Title: CL 18:2_18:2_18:2_22:5

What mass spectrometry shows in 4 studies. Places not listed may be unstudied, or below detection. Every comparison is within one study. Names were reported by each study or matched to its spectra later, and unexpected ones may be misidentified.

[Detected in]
  liver (Mus musculus) | 3 studies
  adrenal gland (Mus musculus) | 1 study
  eye (Mus musculus) | 1 study
  small intestine (Mus musculus) | 1 study
  testis (Mus musculus) | 1 study

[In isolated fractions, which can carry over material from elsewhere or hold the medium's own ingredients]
  skeletal muscle, mitochondria (Mus musculus) | 1 study

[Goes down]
  Fads2 knockout vs wild type [liver of 8-10 week old male C57BL/6J mice]: 1.6x (n=3)
  Fads2 knockout vs wild type [testis of 8-10 week old male C57BL/6J mice]: 1.8x (n=3)